Cricetulus griseus Zinc finger protein 639 (I79_017181)

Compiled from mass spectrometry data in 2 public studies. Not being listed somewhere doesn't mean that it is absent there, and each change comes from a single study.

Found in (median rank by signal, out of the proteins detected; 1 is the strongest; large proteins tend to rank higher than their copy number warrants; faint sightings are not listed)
CHO-K1GS cells — #2100 of 4700 (1 study)
CHO-K1 cells — #3700 of 5500 (1 study)

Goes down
non-antibody-producing CHO-K1GS cells grown in shake-flask culture; stationary phase (168 h) vs exponential growth phase (96 h): 2.1× (n=4)